# PTPN6 Tyrosine-protein phosphatase non-receptor type, Gallus gallus

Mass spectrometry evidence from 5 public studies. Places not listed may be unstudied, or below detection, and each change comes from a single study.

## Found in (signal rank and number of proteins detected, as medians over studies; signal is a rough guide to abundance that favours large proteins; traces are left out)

* bursa of Fabricius (Gallus gallus with Reticuloendotheliosis virus); rank 250 of 5600 (1 study)
* DT40 cells; rank 700 of 5100 (2 studies, 490 to 910)
* liver; rank 2600 of 5300 (1 study)

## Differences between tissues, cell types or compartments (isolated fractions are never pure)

* migrasomes (collagen) vs cell body [Gallus gallus embryo cells]: 1.6-fold lower (n=3)
* migrasomes (trypsin) vs cell body [Gallus gallus embryo cells]: 1.6-fold lower (n=2)